== Oryza sativa Os08g0374000 (Os08g0374000 protein) [A3BSK1] ==

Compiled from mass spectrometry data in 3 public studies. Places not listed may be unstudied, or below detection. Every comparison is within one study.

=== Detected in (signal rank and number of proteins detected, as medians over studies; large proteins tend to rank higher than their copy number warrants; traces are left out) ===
seedling	no. 730 of 4200 (1 study)
leaf	no. 2200 of 7700 (2 studies)
seed	no. 3100 of 6000 (1 study)

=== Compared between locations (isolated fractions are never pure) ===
seed vs leaf [Oryza sativa]: 1.8-fold lower (n=3)